Proteins co-purifying with split-Venus ARL6IP1 homodimers from human HEK293T cells

ARL6IP1 is an ER membrane protein with a reticulon-like membrane-shaping domain, and its loss causes a hereditary spastic paraplegia with sensory loss. In bimolecular complementation affinity purification, two halves of the Venus fluorescent protein (V1 and V2) are fused to proteins of interest. Only when those proteins pair up does a complete Venus form that GFP-Trap beads can capture. Here V1-ARL6IP1 and V2-ARL6IP1 were transiently co-expressed in HEK293T cells and compared with pull-downs from cells expressing the Venus fragments alone.

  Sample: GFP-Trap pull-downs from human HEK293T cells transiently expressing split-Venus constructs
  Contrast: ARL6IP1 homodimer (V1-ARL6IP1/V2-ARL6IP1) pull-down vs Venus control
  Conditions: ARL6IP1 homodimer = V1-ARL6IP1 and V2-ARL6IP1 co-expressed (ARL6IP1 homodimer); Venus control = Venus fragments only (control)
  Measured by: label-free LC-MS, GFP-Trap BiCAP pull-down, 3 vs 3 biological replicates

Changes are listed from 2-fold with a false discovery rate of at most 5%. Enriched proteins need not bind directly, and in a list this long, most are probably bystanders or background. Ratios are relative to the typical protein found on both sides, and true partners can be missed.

Of 1455 proteins tested, 106 were enriched.

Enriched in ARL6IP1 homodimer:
ARL6IP1 (ADP-ribosylation factor-like protein 6-interacting protein 1): 5500-fold; SURF4 (Surfeit locus protein 4): 520-fold; PGRMC1 (Membrane-associated progesterone receptor component 1): 97-fold; TMEM43 (Transmembrane protein 43): 71-fold; TM9SF2 (Transmembrane 9 superfamily member 2): 18-fold; TM9SF3 (Transmembrane 9 superfamily member 3): 15-fold; RPS27A/UBA52/UBB/… (Ubiquitin-ribosomal protein eS31 fusion protein): 7.6-fold; KTN1 (Kinectin): 6.8-fold; KDELR1 (ER lumen protein-retaining receptor 1): 6.5-fold; COPA (Coatomer subunit alpha): 5.9-fold; ATP5PB (ATP synthase peripheral stalk subunit b, mitochondrial): 5.9-fold; HACD3 (Very-long-chain (3R)-3-hydroxyacyl-CoA dehydratase 3): 4.6-fold; IPO9 (Importin-9): 4.5-fold; SLC4A2 (Anion exchange protein 2): 4.4-fold; BSG (Basigin): 4.4-fold; HUWE1 (E3 ubiquitin-protein ligase HUWE1): 4.4-fold; TRAM1 (Translocating chain-associated membrane protein 1): 4.3-fold.
TOMM40 (Mitochondrial import receptor subunit TOM40 homolog): 4.3-fold; RER1 (Protein RER1): 3.8-fold; DERL1 (Derlin-1): 3.8-fold; CYP51A1 (Lanosterol 14-alpha demethylase): 3.8-fold; SLC3A2 (Amino acid transporter heavy chain SLC3A2): 3.7-fold; PEX19 (Peroxisomal biogenesis factor 19): 3.6-fold; DNAJC11 (DnaJ homolog subfamily C member 11): 3.3-fold; LCLAT1 (Lysocardiolipin acyltransferase 1): 3.3-fold; IPO7 (Importin-7): 3.2-fold; HSPB1 (Heat shock protein beta-1): 3.2-fold; FAF2 (FAS-associated factor 2): 3.1-fold; COPB1 (Coatomer subunit beta): 3.1-fold; UBXN1 (UBX domain-containing protein 1): 3-fold; TNPO3 (Transportin-3): 3-fold; ATP5F1B (ATP synthase F(1) complex subunit beta, mitochondrial): 3-fold; IPO8 (Importin-8): 3-fold; COPB2 (Coatomer subunit beta'): 3-fold.
ATP2A2 (Sarcoplasmic/endoplasmic reticulum calcium ATPase 2): 3-fold; TMEM161A (Transmembrane protein 161A): 3-fold; KPNB1 (Importin subunit beta-1): 2.8-fold; USO1 (General vesicular transport factor p115): 2.8-fold; TBC1D15 (TBC1 domain family member 15): 2.6-fold; ATP5F1A (ATP synthase F(1) complex subunit alpha, mitochondrial): 2.6-fold; MT-CO2 (Cytochrome c oxidase subunit 2): 2.6-fold; IPO11 (Importin-11): 2.6-fold; ATP5PO (ATP synthase peripheral stalk subunit OSCP, mitochondrial): 2.5-fold; IPO5 (Importin-5): 2.5-fold; SLC1A5 (Neutral amino acid transporter B(0)): 2.5-fold; NASP (Nuclear autoantigenic sperm protein): 2.5-fold; FAIM (Fas apoptotic inhibitory molecule 1): 2.4-fold; SLC30A7 (Zinc transporter 7): 2.4-fold; SEC61A1 (Protein transport protein Sec61 subunit alpha isoform 1): 2.3-fold; VDAC1 (Non-selective voltage-gated ion channel VDAC1): 2.3-fold; XPO6 (Exportin-6): 2.3-fold.
NAP1L4 (Nucleosome assembly protein 1-like 4): 2.3-fold; SCD (Stearoyl-CoA desaturase): 2.3-fold; CANX (Calnexin): 2.3-fold; STAG2 (Cohesin subunit SA-2): 2.3-fold; PPM1G (Protein phosphatase 1G): 2.2-fold; KDELR2 (ER lumen protein-retaining receptor 2): 2.2-fold; ATP1A1 (Sodium/potassium-transporting ATPase subunit alpha-1): 2.2-fold; VCP (Transitional endoplasmic reticulum ATPase): 2.2-fold; SEC62 (Translocation protein SEC62): 2.1-fold; HAX1 (HCLS1-associated protein X-1): 2.1-fold; IPO4 (Importin-4): 2.1-fold; DDOST (Dolichyl-diphosphooligosaccharide--protein glycosyltransferase 48 kDa subunit): 2.1-fold; RAB1A (Ras-related protein Rab-1A): 2.1-fold; ATP5ME (ATP synthase F(0) complex subunit e, mitochondrial): 2.1-fold; RPN2 (Dolichyl-diphosphooligosaccharide--protein glycosyltransferase subunit 2): 2.1-fold; COX15 (Heme A synthase COX15): 2-fold; TOMM22 (Mitochondrial import receptor subunit TOM22 homolog): 2-fold.
DHCR7 (7-dehydrocholesterol reductase): 2-fold; EIF2B5 (Translation initiation factor eIF2B subunit epsilon): 2-fold; SPTLC2 (Serine palmitoyltransferase 2): 2-fold.

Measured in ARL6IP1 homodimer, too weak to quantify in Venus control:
DST (Dystonin): 3/3 replicates; MT-ATP6 (ATP synthase F(0) complex subunit a): 3/3 replicates; SIGMAR1 (Sigma non-opioid intracellular receptor 1): 3/3 replicates; CERS2 (Ceramide synthase 2): 3/3 replicates; FNDC3A (Fibronectin type-III domain-containing protein 3A): 3/3 replicates; RTN3 (Reticulon-3): 3/3 replicates; ATP5PD (ATP synthase peripheral stalk subunit d, mitochondrial): 3/3 replicates; AMFR (E3 ubiquitin-protein ligase AMFR): 3/3 replicates; SLC39A14 (Metal cation symporter ZIP14): 3/3 replicates; RTN4 (Reticulon-4): 3/3 replicates; ESYT1 (Extended synaptotagmin-1): 3/3 replicates; ATP5PF (ATP synthase peripheral stalk subunit F6, mitochondrial): 3/3 replicates; APLP2 (Amyloid beta precursor like protein 2): 3/3 replicates; CERS6 (Ceramide synthase 6): 3/3 replicates; GPR180 (Integral membrane protein GPR180): 3/3 replicates; CERS5 (Ceramide synthase 5): 3/3 replicates; YIPF5 (Protein YIPF5): 3/3 replicates; BRI3BP (BRI3-binding protein): 3/3 replicates; RTN1 (Reticulon-1): 3/3 replicates; YIF1B (Protein YIF1B): 3/3 replicates; DERL2/DERL3 (Derlin-2): 3/3 replicates; PGRMC2 (Membrane-associated progesterone receptor component 2): 3/3 replicates; SPCS1 (Signal peptidase complex subunit 1): 3/3 replicates; BAG6 (Large proline-rich protein BAG6): 3/3 replicates; VAPA (Vesicle-associated membrane protein-associated protein A): 3/3 replicates; SLC7A5 (Large neutral amino acids transporter small subunit 1): 3/3 replicates; CIAO2B (Cytosolic iron-sulfur assembly component 2B): 3/3 replicates; NDC1 (Nucleoporin NDC1): 3/3 replicates.
TMEM41B (Transmembrane protein 41B): 3/3 replicates; STX18 (Syntaxin-18): 3/3 replicates; RFT1 (Man(5)GlcNAc(2)-PP-dolichol translocation protein RFT1): 3/3 replicates; DAD1 (Dolichyl-diphosphooligosaccharide--protein glycosyltransferase subunit DAD1): 3/3 replicates; VKORC1L1 (Vitamin K epoxide reductase complex subunit 1-like protein 1): 3/3 replicates; ATP6V0D1 (V-type proton ATPase subunit d 1): 3/3 replicates; VCAN (Versican core protein): 3/3 replicates.

Besides the bait, the enriched proteins are dominated by ER and early secretory membrane proteins such as SURF4, PGRMC1, TMEM43, TM9SF2, TM9SF3, KDELR1 and RER1. They include the reticulons RTN3 and RTN4 and the ubiquitin-pathway components AMFR, HUWE1, DERL1 and FAF2. Because the baits are overexpressed membrane proteins pulled down from detergent lysates, some co-purifying membrane proteins, including several mitochondrial ATP synthase subunits, may be indirect or non-specific partners.